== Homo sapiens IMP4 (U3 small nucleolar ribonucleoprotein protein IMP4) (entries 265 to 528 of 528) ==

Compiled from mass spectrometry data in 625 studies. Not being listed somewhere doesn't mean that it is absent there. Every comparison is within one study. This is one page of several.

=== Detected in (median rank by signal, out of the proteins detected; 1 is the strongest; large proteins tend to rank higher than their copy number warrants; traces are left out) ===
  lymphoma cell lines	no. 4000 of 9100 (1 study)
  medulloblastoma tumor	no. 3800 of 8300 (1 study)
  NCI-H929 cells	no. 3900 of 8500 (1 study)
  NALM-6 cells	no. 3800 of 8100 (1 study)
  OVSAHO cells	no. 3000 of 5000 (1 study)
  A549 cells (Homo sapiens with Influenza B virus)	no. 3100 of 5300 (1 study)
  neurons	no. 3200 of 5800 (1 study)
  143B cells	no. 2900 of 4500 (1 study)
  SKOV3-IP1 cells	no. 3400 of 6300 (1 study)
  AC16 cells (Homo sapiens with Severe acute respiratory syndrome coronavirus 2)	no. 2800 of 4400 (1 study)
  brain microvascular endothelial cells	no. 3100 of 5100 (4 studies, 2700 to 4600)
  valve interstitial cells	no. 3700 of 7600 (1 study)
  1BR3-hTERT cells	no. 3700 of 7400 (1 study)
  VCaP cells	no. 3400 of 6300 (2 studies, 3100 to 3700)
  ME-1 cells	no. 3300 of 5800 (1 study)
  articular chondrocytes	no. 3700 of 7200 (1 study)
  NT2-D1 cells	no. 3100 of 5000 (1 study)
  fibroblasts (Homo sapiens with Murine respirovirus)	no. 3700 of 7300 (1 study)
  OCI-AML3 cells	no. 3400 of 6000 (1 study)
  SK-N-BE(2) cells	no. 3500 of 6600 (2 studies, 2500 to 4500)
  ARPE-19 cells	no. 3500 of 6600 (2 studies, 3100 to 4000)
  MM6 cells	no. 3400 of 5900 (1 study)
  pericytes	no. 3500 of 6500 (1 study)
  iPSC-derived neurons	no. 4000 of 8200 (2 studies, 2900 to 5000)
  keratinocytes	no. 2900 of 4400 (2 studies, 2600 to 3200)
  iPSC-derived astrocytes	no. 3600 of 6900 (3 studies, 3000 to 4600)
  iPSC-derived cardioids	no. 3000 of 4600 (1 study)
  double-positive cells	no. 3300 of 5800 (1 study)
  Caco-2 cells (Homo sapiens with Severe acute respiratory syndrome coronavirus 2)	no. 3100 of 5100 (4 studies, 2200 to 3400)
  Caco-2 cells	no. 3400 of 6000 (4 studies, 2200 to 4300)
  KMS-34 cells	no. 3000 of 4700 (1 study)
  EOL-1 cells	no. 3400 of 5900 (1 study)
  dermal fibroblasts	no. 3800 of 7500 (2 studies, 3800 to 3900)
  A549-hACE2 cells (Homo sapiens with Severe acute respiratory syndrome coronavirus 2)	no. 3700 of 6700 (1 study)
  peripheral blood leukemia cells	no. 3400 of 5600 (3 studies, 3300 to 3700)
  endothelial colony forming cells	no. 4100 of 8300 (1 study)
  iPSC-derived myoblasts	no. 3400 of 5700 (1 study)
  A549-hACE2 cells	no. 3700 of 6700 (1 study)
  iPSC-derived dopaminergic neurons	no. 4200 of 8800 (1 study)
  fibroblasts (Homo sapiens with human cytomegalovirus)	no. 3700 of 6600 (1 study)
  THP-1 macrophages	no. 3400 of 5600 (4 studies, 2500 to 4300)
  peripheral blood mononuclear cells	no. 3500 of 5900 (1 study)
  liver metastasis	no. 3800 of 7000 (1 study)
  bone marrow plasma cells	no. 3500 of 5900 (1 study)
  MOLT-4 cells	no. 3400 of 5600 (2 studies, 3100 to 3700)
  RS4;11 cells	no. 3500 of 5800 (1 study)
  T47D cells	no. 3600 of 6400 (2 studies, 3400 to 3800)
  hESC-derived organoids	no. 3900 of 7200 (1 study)
  CaOV3 cells	no. 3200 of 5000 (1 study)
  lung	no. 4500 of 9800 (2 studies, 3300 to 5700)
  LM2 cells	no. 3900 of 7400 (1 study)
  Huh7 xenograft tumor (Homo sapiens with Mus musculus)	no. 3000 of 4400 (1 study)
  naive T cells	no. 3400 of 5400 (1 study)
  SCC13 cells	no. 3000 of 4400 (1 study)
  HUVEC-CS cells	no. 3600 of 5900 (1 study)
  pericytes (Homo sapiens with Severe acute respiratory syndrome coronavirus 2)	no. 3700 of 6500 (1 study)
  HFFF-TERT fibroblasts (Homo sapiens with human cytomegalovirus)	no. 3500 of 5800 (1 study)
  pericytes (Homo sapiens with Human immunodeficiency virus 1 with Severe acute respiratory syndrome coronavirus 2)	no. 3700 of 6500 (1 study)
  head and neck squamous cell carcinoma tumor	no. 4500 of 9200 (1 study)
  AsPC-1 cells	no. 3800 of 6700 (1 study)
  colorectal tumor	no. 4200 of 8000 (2 studies, 3300 to 5100)
  KM12C cells	no. 3800 of 6800 (1 study)
  BT40 cells	no. 3200 of 4600 (1 study)
  KM12SM cells	no. 3800 of 6700 (1 study)
  SET-2 cells	no. 3600 of 5900 (1 study)
  gingival fibroblasts (Homo sapiens with Human alphaherpesvirus 1)	no. 3400 of 5200 (1 study)
  neural stem cells	no. 4300 of 8400 (2 studies, 2700 to 6000)
  osteoblasts	no. 4000 of 7100 (1 study)
  NCI-H660 cells	no. 4600 of 9500 (1 study)
  EGI-1 cells	no. 3700 of 5800 (1 study)
  NCI-H1568 cells	no. 4100 of 7200 (1 study)
  kidney tubular epithelial cells	no. 4600 of 9200 (1 study)
  LM3 cells	no. 3500 of 5300 (1 study)
  exocrine pancreas	no. 4000 of 6700 (1 study)
  Mono-Mac-6 cells	no. 3800 of 6000 (1 study)
  SUM159PT cells	no. 3600 of 5500 (3 studies, 2400 to 4200)
  ML-2 cells	no. 3700 of 5800 (1 study)
  cervical squamous cell carcinoma cells	no. 3900 of 6300 (1 study)
  patient-derived tumoroids	no. 4000 of 6600 (1 study)
  pancreas	no. 3900 of 6400 (1 study)
  A549-ACE2 cells (Homo sapiens with Severe acute respiratory syndrome-related coronavirus)	no. 3700 of 5700 (1 study)
  NCI-H292 cells	no. 3900 of 6000 (1 study)
  HFFF-TERT fibroblasts (Homo sapiens with Human betaherpesvirus 5)	no. 4200 of 7000 (2 studies, 3800 to 4600)
  liver	no. 3900 of 5900 (2 studies, 2400 to 5300)
  hepatocytes	no. 3600 of 5200 (1 study)
  iPSC-derived macrophages	no. 4800 of 9100 (1 study)
  SW620 cells	no. 4100 of 6800 (3 studies, 2500 to 5100)
  pelvis	no. 3700 of 5400 (1 study)
  THP-1 macrophages (Homo sapiens with Vaccinia virus)	no. 4300 of 7200 (1 study)
  iPSC-derived neuronal cells	no. 4400 of 7600 (1 study)
  urothelial cells (Homo sapiens with BK polyomavirus)	no. 4400 of 7500 (1 study)
  PNT1A cells	no. 3700 of 5300 (1 study)
  BT-549 cells	no. 4300 of 7200 (2 studies)
  K029A cells	no. 4200 of 6600 (1 study)
  HCCLM3 cells	no. 3900 of 5800 (1 study)
  Panc 10.05 cells	no. 3800 of 5500 (1 study)
  embryoid bodies	no. 4400 of 7200 (1 study)
  HFFF2 cells	no. 4200 of 6700 (1 study)
  Ewing sarcoma xenograft tumors (Homo sapiens with Mus musculus)	no. 3900 of 5600 (1 study)
  astrocytes (Homo sapiens with Human immunodeficiency virus 1 with Severe acute respiratory syndrome coronavirus 2)	no. 3900 of 5600 (1 study)
  cancer-associated fibroblasts	no. 4200 of 6700 (2 studies, 4200 to 4300)
  glioblastoma cells	no. 4400 of 7200 (3 studies, 4000 to 5300)
  vertebra	no. 3900 of 5700 (1 study)
  JJN-3 cells	no. 4800 of 8400 (1 study)
  renal proximal tubular epithelial cells (Homo sapiens with BK polyomavirus)	no. 4500 of 7500 (1 study)
  urothelial cells	no. 4500 of 7500 (1 study)
  MEL202 R625G-DEG cells	no. 4700 of 7900 (1 study)
  skin organoid epidermis	no. 4500 of 7100 (1 study)
  placenta barrier model	no. 4500 of 7200 (1 study)
  microglia	no. 4600 of 7200 (1 study)
  renal proximal tubular epithelial cells	no. 4700 of 7500 (1 study)
  Ishikawa cells	no. 4600 of 6800 (1 study)
  mesangial cells	no. 4600 of 6800 (1 study)
  iPSC-derived neural cells	no. 5100 of 8300 (1 study)
  retinal pigment epithelium	no. 4800 of 7100 (1 study)
  prostate cancer organoids	no. 4800 of 7100 (1 study)
  cholangiocytes	no. 5000 of 7500 (1 study)
  glioma stem cells	no. 5400 of 8500 (2 studies, 4100 to 6700)
  foreskin fibroblasts	no. 5000 of 7200 (1 study)
  iPSC-derived astrocytes (Homo sapiens with JC polyomavirus)	no. 5200 of 7600 (1 study)
  TT cells	no. 5500 of 8100 (1 study)

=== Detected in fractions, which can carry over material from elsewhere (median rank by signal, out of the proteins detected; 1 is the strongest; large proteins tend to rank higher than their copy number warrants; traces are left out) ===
  foreskin fibroblasts, nucleus	no. 370 of 4500 (1 study)
  U2OS cells, chromatin	no. 520 of 3600 (2 studies, 200 to 830)
  U2OS cells, nucleus	no. 490 of 3100 (1 study)
  HEK293 cells, Sarkosyl-soluble fraction	no. 530 of 3300 (1 study)
  H1299 cells, nuclear inclusions	no. 580 of 3300 (1 study)
  IMR-90 cells, insoluble fraction	no. 920 of 7300 (1 study)
  HL-60 cells, nucleus	no. 500 of 1900 (1 study)
  HCT116 cells, nucleus	no. 620 of 2700 (1 study)
  naive pluripotent stem cells, chromatin	no. 1000 of 5600 (1 study)
  SU-DHL-5 cells, chromatin	no. 850 of 3400 (1 study)
  HEK293T cells, microsomes	no. 1300 of 5600 (1 study)
  HEK293F cells, nucleus	no. 1300 of 5100 (1 study)
  HEK293 cells, chromatin	no. 1300 of 4500 (1 study)
  iPSC-derived cardiac fibroblast matrix, decellularized extracellular matrix	no. 1700 of 5700 (1 study)

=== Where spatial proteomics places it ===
  nucleus	U2OS cells, NCI-H1568 cells, NCI-H1975 cells, NCI-H2009 cells, NCI-H727 cells, Flp-In 293 cells, iNeurons

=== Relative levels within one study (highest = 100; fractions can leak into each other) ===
  liver sinusoidal endothelial cells 100, hepatic stellate cells 80, Kupffer cells 21, hepatocytes 16
  SIG-M5 cells 100, HEL92.1.7 cells 97, U-937 cells 84, PLB-985 cells 78, down to OCI-AML2 cells 35
  KYSE-270 cells 100, SU.86.86 cells 85, TT cells 21, COR-L24 cells 13
  induced pluripotent stem cells 100, iPSC-derived endothelial cells 26, HUVEC 19
  HCT116 cells 100, HEK293T cells 78, U2OS cells 75, RPE1 cells 56
  MIA PaCa-2 cells 100, PANC-1 cells 78, HPAC cells 78, SW1990 cells 63, down to Panc 10.05 cells 41
  astrocytes 100, GIN28 cells 98, GIN8 cells 58, GIN31 cells 39
  fractions of neural stem cells: nucleus 100, cytosol 27, whole 25
  fractions of HEK293T cells: microsomes 100, REEP5-positive ER membrane vesicles 41, whole 37

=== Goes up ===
  EBV infection (2 days) vs uninfected [primary B cells isolated from human peripheral blood and cultured]: 1.8× (n=3)
  EBV infection (4 days) vs uninfected [primary B cells isolated from human peripheral blood and cultured]: 2× (n=3)
  EBV infection (7 days) vs uninfected [primary B cells isolated from human peripheral blood and cultured]: 1.7× (n=3)
  EBV infection (14 days) vs uninfected [primary B cells isolated from human peripheral blood and cultured]: 1.5× (n=3)
  EBV infection (28 days) vs uninfected [primary B cells isolated from human peripheral blood and cultured]: 1.5× (n=3)
  invasive carcinoma vs FOXJ1-negative epithelium [laser-microdissected epithelial cells from human fallopian tube lesions and high-grade serous carcinoma]: 1.7× (n=6)
  HCMV infection (72 h) vs mock, in wild-type cells [human HFF-1 foreskin fibroblasts]: 1.7× (n=4)
  narciclasine (24 h) vs DMSO [human HMC3 microglial cells]: 1.6× (n=3)
  MERS-CoV infection (24 h) vs mock [human Huh7 hepatoma cells]: 1.3× (n=3)
  iPSC 201B7 vs parental dermal fibroblasts [human induced pluripotent stem cells 201B7 vs human dermal fibroblasts HDF1388 in culture]: 3× (n=3)
  passage 0 vs day 17 of differentiation [human induced pluripotent stem cells differentiated into keratinocytes in culture]: 1.5× (n=5)
  day 7 of differentiation vs day 0 iPSCs [human Ff-I01 iPSCs differentiated into hepatocyte-like cells in 2D culture]: 1.5× (n=3)
  lung tumor vs normal tumor-adjacent tissue [lung tissue of non-small cell lung cancer patients]: 1.7× (n=25)
  stimulation (anti-CD3/CD28, IL-12, IL-18, 18 h) vs IL-2 only [IL-2 expanded human MAIT cells isolated from blood and cultured]: 1.7× (n=4)
  IGF1 supplementation vs none, day 10 of differentiation [primary human myotubes differentiated in culture from skeletal muscle myoblasts in serum-free medium]: quantified only in +IGF1 day 10 (n=4)
  day 10 vs day 1 of differentiation, with IGF1 [primary human myotubes differentiated in culture from skeletal muscle myoblasts in serum-free medium]: 1.8× (n=4)
  10 µM KBU2046 (72 h) vs DMSO vehicle [human PC3 prostate cancer cells]: 3.4× (n=3)
  signet ring carcinoma cells vs non-cancerous epithelial cells [laser-microdissected cells from formalin-fixed prostate tissue of a patient with signet ring cell carcinoma]: 2× (n=3)
  12 h after enzymatic dissociation vs undissociated monolayer [human induced pluripotent stem cell-derived retinal pigment epithelium monolayers]: 1.5× (n=3)
  48 h after enzymatic dissociation vs undissociated monolayer [human induced pluripotent stem cell-derived retinal pigment epithelium monolayers]: 1.6× (n=3)
  10 µM TBBPA vs DMSO (8 days) [in vitro differentiated human SGBS adipocytes]: 2.2× (n=4)
  FT671 vs DMSO, undifferentiated [human SH-SY5Y neuroblastoma cells]: 1.9× (n=3)

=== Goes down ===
  22Rv1 prostate cancer cells vs benign RWPE-1 cells, both in MEM [human 22Rv1 prostate cancer cells vs human RWPE-1 benign prostate epithelial cells]: 1.8× (n=3)
  prototypic OROV BeAn infection vs mock [brain organoids derived from human induced pluripotent stem cells]: quantified only in Mock (n=3)
  novel reassortant OROV infection vs mock [brain organoids derived from human induced pluripotent stem cells]: quantified only in Mock (n=3)
  day 25 vs day 0 of differentiation [human cerebral organoids derived from stem cells]: 1.4× (n=4)
  day 43 vs day 0 of differentiation [human cerebral organoids derived from stem cells]: 1.9× (n=4)
  day 70 vs day 0 of differentiation [human cerebral organoids derived from stem cells]: 2.5× (n=4)
  day 120 vs day 0 of differentiation [human cerebral organoids derived from stem cells]: 2.6× (n=4)
  cortical organoids (IDMA medium) vs undifferentiated iPSCs [10-week cortical organoids differentiated from human induced pluripotent stem cells vs human induced pluripotent stem cells (UCLiOO017-A-1 line)]: 10× (n=3)
  cortical organoids (BrainPhys medium) vs undifferentiated iPSCs [10-week cortical organoids differentiated from human induced pluripotent stem cells vs human induced pluripotent stem cells (UCLiOO017-A-1 line)]: 15× (n=3)
  14 days of differentiation (PBS) vs undifferentiated [human neural stem cells differentiated in culture for 14 days vs human neural stem cells in culture]: 2.7× (n=3)
  embryoid body differentiation vs undifferentiated stem cells [embryoid bodies differentiated from human H9 embryonic stem cells vs human H9 embryonic stem cells]: 1.3× (n=3)
  embryoid body differentiation vs undifferentiated stem cells [embryoid bodies differentiated from human HS980 embryonic stem cells vs human HS980 embryonic stem cells]: 1.3× (n=3)
  doxycycline-induced EWSR1-FLI1 knockdown vs untreated [human EW-7 Ewing sarcoma cells with doxycycline-inducible EWSR1-FLI1 shRNA]: 1.9× (n=3)
  HSV-1 infection 36 h vs 0 h [human gingival fibroblasts cultured in vitro]: 1.9× (n=3)
  HSV-1 infection 48 h vs 0 h [human gingival fibroblasts cultured in vitro]: 1.8× (n=3)
  HSV-1 infection 72 h vs 0 h [human gingival fibroblasts cultured in vitro]: 1.6× (n=3)
  gefitinib-resistant HCC827/GR vs parental HCC827 [human HCC827 lung adenocarcinoma cells]: 1.9× (n=3)
  TGFB1 (10 ng/mL, 48 h) vs untreated [human HCCLM3 hepatocellular carcinoma cells]: 1.5× (n=3)
  CSC-enriched spheroids in serum-free 3D culture vs adherent parental cells in serum-containing medium [human HCT116 colorectal cancer cells]: 6.4× (n=3)
  chronic heat stress 39 °C for 4 days vs 37 °C, Hsp90α knockout [human HEK293T cells]: 1.7× (n=3)
  chronic heat stress 39 °C for 4 days vs 37 °C, Hsp90β knockout [human HEK293T cells]: 1.5× (n=3)
  miR-940 overexpression vs control pre-miR transfection [human HT-1080 fibrosarcoma cells]: 1.5× (n=4)
  ionizing radiation-induced senescence vs proliferating cells [human hTERT RPE-1 retinal pigment epithelial cells]: 1.8× (n=4)
  induced hepatocytes vs iPSCs, both control [induced hepatocytes differentiated from human iPSCs in culture vs human induced pluripotent stem cells]: quantified only in iPSC control (n=5)
  Ngn2-induced neurons (18 days) vs hiPSCs [human hiPSC-derived Ngn2-induced neurons vs human hiPSCs]: 3.6× (n=2)
  day 2 vs day 0 of neuronal differentiation [H9 human embryonic stem cells differentiating into induced neurons by NGN2 induction]: 1.4× (n=2)
  day 4 vs day 0 of neuronal differentiation [H9 human embryonic stem cells differentiating into induced neurons by NGN2 induction]: 1.6× (n=2)
  day 6 vs day 0 of neuronal differentiation [H9 human embryonic stem cells differentiating into induced neurons by NGN2 induction]: 1.8× (n=2)
  day 8 vs day 0 of neuronal differentiation [H9 human embryonic stem cells differentiating into induced neurons by NGN2 induction]: 3.2× (n=2); this study has 2 more such comparisons
  day 7 of neuronal induction vs undifferentiated iPSCs [human iPSC-derived cells carrying doxycycline-inducible NGN2, cultured feeder-free]: 2.3× (n=3)
  day 14 of neuronal induction vs undifferentiated iPSCs [human iPSC-derived cells carrying doxycycline-inducible NGN2, cultured feeder-free]: 2.1× (n=3)
  day 60 vs day 5 of maturation, cTnC D65A mutant [human iPSC-derived cardiomyocytes]: 3.4× (n=3)
  iPSC-derived endothelial cells (day 21) vs undifferentiated iPSCs [human iPSC-derived endothelial cells vs human induced pluripotent stem cells]: 3.1× (n=3)
  day 17 of differentiation vs day 0 [human induced pluripotent stem cells differentiated into keratinocytes in culture]: 2.4× (n=5)
  day 7 of neuronal differentiation vs undifferentiated iPSCs [human KOLF2.1J iPSCs differentiated into neurons in culture]: 1.9× (n=5)
  day 10 of neuronal differentiation vs undifferentiated iPSCs [human KOLF2.1J iPSCs differentiated into neurons in culture]: 2.7× (n=5)
  day 14 of neuronal differentiation vs undifferentiated iPSCs [human KOLF2.1J iPSCs differentiated into neurons in culture]: 2.5× (n=5)
  day 21 of neuronal differentiation vs undifferentiated iPSCs [human KOLF2.1J iPSCs differentiated into neurons in culture]: 2.6× (n=5)
  day 28 of neuronal differentiation vs undifferentiated iPSCs [human KOLF2.1J iPSCs differentiated into neurons in culture]: 4.1× (n=5)
  day 21 of differentiation vs day 0 iPSCs [human Ff-I01 iPSCs differentiated into hepatocyte-like cells in 2D culture]: 1.4× (n=3)
  apical-out suspension culture vs Matrigel culture, both in differentiation medium for 6 days [human jejunal enteroids derived from adult stem cells]: 3.5× (n=4)
  ATP6V1E1 knockdown vs non-targeting control [lysosomes isolated by Lyso-IP from human K562 CRISPRi cells (total lysosomal extract)]: 2.4× (n=3)
  50 µM forskolin (24 h) vs ethanol solvent control [human KGN granulosa tumor cells]: 1.6× (n=3)
  lymphocyte-rich hepatocellular carcinoma vs adjacent normal tissue [formalin-fixed paraffin-embedded liver tissue from patients with hepatocellular carcinoma]: 1.8× (n=13)
  LNCaP prostate cancer cells vs benign RWPE-1 cells, both in MEM [human LNCaP prostate cancer cells vs human RWPE-1 benign prostate epithelial cells]: 1.7× (n=3)
  day 15 of differentiation vs day 0, wild type [human LUHMES cells differentiated towards neurons in culture]: 4.9× (n=3)
  long-term estrogen-deprived (LTED) cells in their own estrogen-free medium vs parental cells in normal medium [human MCF7 breast cancer cells]: 1.7× (n=3)
  long-term estrogen deprivation vs parental regular medium [human MCF7 breast cancer cells]: 2× (n=3)
  palbociclib (7 days) vs DMSO, in serum-containing medium [human MDA-MB-231 breast cancer cells]: 3× (n=2)
  palbociclib (7 days) vs DMSO, serum-free medium for the last 24 h [human MDA-MB-231 breast cancer cells]: 2.1× (n=3)
  MDA-MB-231 triple-negative breast cancer cells vs non-tumorigenic MCF-10A cells [human MDA-MB-231 breast cancer cells vs human MCF-10A breast epithelial cells]: 7.5× (n=9)
  5 uM brequinar (24 h) vs DMSO [human PaTu-8902 pancreatic cancer cells]: 1.5× (n=3)
  500 nM brequinar (7 days) vs DMSO [human PaTu-8902 pancreatic cancer cells]: 2.1× (n=3)
  5 uM brequinar (7 days) vs DMSO [human PaTu-8902 pancreatic cancer cells]: 3.4× (n=3)
  5 uM brequinar (24 h) vs DMSO [human PaTu-8988T pancreatic cancer cells]: 1.7× (n=3)
  day 3 vs day 0 of neuronal induction, 2D culture [human ReNcell neural stem cells differentiated into neurons]: 1.7× (n=2)
  day 8 vs day 0 of neuronal induction, 2D culture [human ReNcell neural stem cells differentiated into neurons]: 2.2× (n=2)
  day 18 vs day 0 of neuronal induction, 2D culture [human ReNcell neural stem cells differentiated into neurons]: 2× (n=2)
  day 3 vs day 0 of neuronal induction, 3D culture [human ReNcell neural stem cells differentiated into neurons]: 1.5× (n=2)
  palbociclib alone (enlarged) vs palbociclib plus Torin1 for 6 days [human RPE1 cells arrested in G1 with palbociclib]: 1.4× (n=3)
  retinoic acid (7 days) vs vehicle [human SH-SY5Y neuroblastoma cells]: quantified only in vehicle 7 d (n=3)
  retinoic acid then retinoic acid plus TPA in 3% FBS for 6 days vs undifferentiated [human SH-SY5Y neuroblastoma cells]: 1.6× (n=3)
  oxaliplatin vs untreated, both with OGT knockdown [human SW620 colorectal cancer cells]: quantified only in siOGT (n=3)
  DON vs untreated [human U937 promonocytic cells]: 1.3× (n=3)
  DON plus prostratin vs untreated [human U937 promonocytic cells]: 1.4× (n=3)
  reconditioning with whole blood vs decellularized [tissue-engineered human veins]: 1.3× (n=15)

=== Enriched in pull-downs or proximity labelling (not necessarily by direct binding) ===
  mutant GFP-ELOF1 pull-down vs GFP alone, untreated [GFP pull-downs from chromatin-enriched fractions of human cells]: quantified only in ELOF1 mutant (n=4)
  mutant GFP-ELOF1 pull-down vs GFP alone, after UV [GFP pull-downs from chromatin-enriched fractions of human cells]: quantified only in ELOF1 mutant UV (n=4)
  RPAP3 BioID vs EGFP BioID, with FBS [streptavidin pull-downs of BioID-labelled proteins from human Flp-In T-REx 293 cells]: quantified only in RPAP3 FBS (n=3)
  ADAR1 p110 wild-type bait vs GFP control bait, no interferon [tagged-bait pull-downs from human Flp-In T-REx 293 cells]: quantified only in p110 WT untreated (n=3)
  ADAR1 p150 wild-type bait vs GFP control bait, no interferon [tagged-bait pull-downs from human Flp-In T-REx 293 cells]: quantified only in p150 WT untreated (n=2)
  ADAR1 p110 wild-type bait vs GFP control bait, interferon treated [tagged-bait pull-downs from human Flp-In T-REx 293 cells]: quantified only in p110 WT IFN (n=3)
  ADAR1 p150 wild-type bait vs GFP control bait, interferon treated [tagged-bait pull-downs from human Flp-In T-REx 293 cells]: quantified only in p150 WT IFN (n=3)
  UTP4-GFP pull-down vs control [anti-GFP pull-downs from human HCT116 cells]: 6.6× (n=3)
  RPS3A-GFP pull-down vs untagged control [anti-GFP pull-downs from human HCT116 cells]: 3.2× (n=3)
  PES1-GFP pull-down vs untagged control [anti-GFP pull-downs from human HCT116 cells]: 3.9× (n=5)
  anti-CCT3 IP vs mock IgG IP, nuclear fraction [pull-downs from the nuclear fraction of DSP-crosslinked human HEK293-F cells]: quantified only in nucleus CCT3 (n=4)
  organic solvent extraction of cross-linked nucleic acid-protein complexes vs total cell lysate [human 293T cells]: 4× (n=3)
  CEP70 CC1-2 fragment pull-down vs RAF1 control pull-down [anti-FLAG pull-downs from human HEK293T cells transfected with N-terminal Strep-Flag-tagged constructs]: quantified only in CEP70 CC1-2 (n=6)
  Flag-YTHDC1 pull-down vs empty vector pull-down [anti-FLAG pull-downs from human HEK293T cells]: 3.5× (n=3)
  EVI1 IP vs IgG IP, in 4x PLASS control cells [anti-EVI1 immunoprecipitates from nuclear lysates of human MUTZ3 cells vs IgG control immunoprecipitates from nuclear lysates of human MUTZ3 cells]: quantified only in EVI1 IP PLASS (n=3)
  StcE E447D pull-down vs unenriched lysate [StcE E447D mucin pull-downs from human SK-BR-3 breast cancer cell lysate vs human SK-BR-3 breast cancer cell lysate]: 23× (n=3)
  TurboID-TAp53β pull-down vs TurboID alone [streptavidin pull-downs from human U2OS Flp-In T-REx cells expressing TurboID fusions, induced with tetracycline for 24 h]: quantified only in TAp53β (n=3)

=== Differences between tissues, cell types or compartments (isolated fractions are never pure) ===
  nucleus vs cytosol, resting cells [Homo sapiens CD4+ T cells]: 3.7× higher (n=3)
  nucleus vs cytoplasm in mock-infected cells [Homo sapiens cultured cells]: quantified only in mock nucleus (n=4)
  FOXJ1-positive vs FOXJ1-negative epithelium [laser-microdissected epithelial cells from human fallopian tube lesions and high-grade serous carcinoma]: 2.1× lower (n=25)
  foreskin fibroblasts vs HS980 embryonic stem cells [Homo sapiens]: 1.4× lower (n=3)
  nuclear fraction vs cytoplasmic fraction [Homo sapiens HEK293F cells]: quantified only in nucleus input (n=4)
  microsomes vs cell lysate [human HEK293T cells expressing cleavable epitope-tagged REEP5]: 2.6× higher (n=3)
  hepatic stellate cells vs hepatocytes [Homo sapiens]: 4.9× higher (n=3)
  HT-29 cells vs iPSCs [Homo sapiens]: 1.4× lower (n=3)
  HUVECs vs iPSCs [Homo sapiens]: 4.2× lower (n=3)
  CD44-negative GLAST-negative oligodendrocyte-like cells vs CD44-positive GLAST-positive astrocyte-like cells [sorted cells of the IDH1-mutant astrocytoma-derived line LGG275 after growth factor withdrawal]: 1.8× higher (n=3)
  liver sinusoidal endothelial cells vs hepatocytes [Homo sapiens]: 6.4× higher (n=3)
  nucleus vs whole cell input [human neural stem cells]: 3.8× higher (n=4)
  nucleus vs cytosol [human neural stem cells]: 3.6× higher (n=4)
  SCC-25 cells vs HSC-6 cells [Homo sapiens]: 1.5× lower (n=3)